# L-serine dehydratase 1 (sdaA), Escherichia coli [P16095]

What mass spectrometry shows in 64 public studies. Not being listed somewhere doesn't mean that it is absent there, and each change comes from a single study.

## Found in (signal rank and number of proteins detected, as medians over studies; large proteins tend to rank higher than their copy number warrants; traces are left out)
* cultured cells (Escherichia coli with Escherichia phage hildybeyeler)  no. 280 of 2400 (1 study)
* cultured cells (Escherichia coli with Escherichia virus T7)  no. 490 of 2700 (1 study)
* cultured cells (Escherichia coli with Piromyces finnis)  no. 440 of 1600 (1 study)
* biofilm  no. 520 of 2100 (2 studies, 460 to 570)
* cultured cells  no. 580 of 1800 (53 studies, middle half 470 to 670)
* cultured cells (Escherichia coli with Eggerthella lenta)  no. 680 of 1300 (1 study)
* adhered cells  no. 610 of 950 (1 study)

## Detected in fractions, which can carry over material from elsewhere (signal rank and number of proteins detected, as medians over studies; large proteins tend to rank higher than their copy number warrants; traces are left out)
* cultured cells, membrane vesicles  no. 210 of 1500 (1 study)
* cultured cells, membrane vesicles, gradient fraction 8  no. 240 of 2000 (1 study)
* cultured cells, membrane vesicles, gradient fraction 10  no. 220 of 1100 (1 study)
* cultured cells, membrane vesicles, gradient fraction 7  no. 320 of 2000 (1 study)
* cultured cells, membrane vesicles, gradient fraction 11  no. 350 of 1900 (1 study)
* cultured cells, membranes  no. 420 of 2000 (1 study)
* cultured cells, membrane vesicles, gradient fraction 6  no. 480 of 2000 (1 study)
* cultured cells, membrane vesicles, gradient fraction 5  no. 580 of 2000 (1 study)

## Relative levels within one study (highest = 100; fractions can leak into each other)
* fractions of cultured cells: membrane vesicles, gradient fraction 8 100, membrane vesicles 99, membrane vesicles, gradient fraction 7 77, membrane vesicles, gradient fraction 10 71, down to membrane vesicles, gradient fraction 3 36

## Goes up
* Escherichia coli K-12 cells; editing-deficient IleRS vs wild-type IleRS, both with clpB deletion and norvaline added: 1.7-fold (n=4)
* Escherichia coli K-12 cells; valine added vs no addition, editing-deficient IleRS with clpB deletion: 1.8-fold (n=4)
* Escherichia coli K-12 cells; norvaline added vs no addition, editing-deficient IleRS with clpB deletion: 4-fold (n=4)
* Escherichia coli K-12 cells; valine added vs no addition, editing-deficient IleRS: 1.7-fold (n=4)
* Escherichia coli K-12 cells; norvaline added vs no addition, editing-deficient IleRS: 3.9-fold (n=4)
* Escherichia coli clinical isolate FI14 cultures in LB medium; recA deletion vs wild type, both treated with ciprofloxacin: 1.6-fold (n=6)
* Escherichia coli cells grown in M9 minimal medium; glucose plus casamino acids vs glucose only, strain LY177: quantified only in LY177 CAA (n=3)
* Escherichia coli BLR(DE3) cells grown in Luria Bertani broth; stationary phase (22 h) vs exponential phase (3 h): 2.6-fold (n=5)
* soluble fraction of E. coli delta metC cells grown in minimal medium to stationary phase; Resc4 expression vs natural metC expression: 2.2-fold (n=3)

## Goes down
* uropathogenic Escherichia coli CFT073 cells grown in MOPS glucose minimal medium; fur ryhB double deletion vs wild type, anaerobic growth: 2.6-fold (n=3)
* uropathogenic Escherichia coli CFT073 cells grown in MOPS glucose minimal medium; aerobic vs anaerobic growth, wild type: 4.1-fold (n=3)
* Escherichia coli K-12 MG1655 cells grown in MOPS glucose minimal medium; aerobic vs anaerobic growth, wild type: 2.8-fold (n=3)
* Escherichia coli MG1655 cultures grown to mid-log phase; relA spoT double mutant vs wild type: 1.9-fold (n=3)
* Escherichia coli BW25113 cells grown anaerobically in LB with nitrate; 2,2'-dipyridyl (iron chelation) vs no chelator, in tusA deletion: 1.7-fold (n=3)
* engineered formatotrophic Escherichia coli K4 strains carrying the mevalonate pathway plasmid; K4M* strain vs K4e parental strain, during mevalonate production: 1.8-fold (n=4)
* engineered formatotrophic Escherichia coli K4 strains carrying the mevalonate pathway plasmid; evolved K4Me1 vs K4e parental strain, during mevalonate production: 1.7-fold (n=4)
* engineered formatotrophic Escherichia coli K4 strains; K4M* strain vs K4e parental strain: 1.9-fold (n=3)
* engineered formatotrophic Escherichia coli K4 strains; evolved K4Me1 vs K4e parental strain: 1.7-fold (n=3)

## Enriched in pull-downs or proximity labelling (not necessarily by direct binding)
* anti-FLAG pull-downs from Escherichia coli K12 lysate with TEV elution; RpoB-SPA pull-down vs untagged K12 mock pull-down: 2.8-fold (n=3, technical repeats)
* photoaffinity probe streptavidin pull-downs from Escherichia coli K-12 lysate; phosphohistidine analog probe pull-down vs methyl control probe pull-down: 2.3-fold (n=3)
* pull-downs from Escherichia coli MG1655 lysate with immobilized DXPS-ABP 1 adducts; DXPS-ABP 1 adduct pull-down vs biotin control: 6.8-fold (n=3, technical repeats)